## autophagy related 7 (ATG7) in Equus caballus

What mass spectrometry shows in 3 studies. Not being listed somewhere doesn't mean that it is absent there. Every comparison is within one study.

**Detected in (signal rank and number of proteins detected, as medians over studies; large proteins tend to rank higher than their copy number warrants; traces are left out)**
synovial fluid	rank 430 of 670 (1 study)
left atrium	rank 2000 of 3500 (2 studies, 1500 to 2500)
right atrium	rank 2400 of 4800 (1 study)
right ventricle	rank 2500 of 4600 (1 study)
left ventricle	rank 2500 of 4500 (1 study)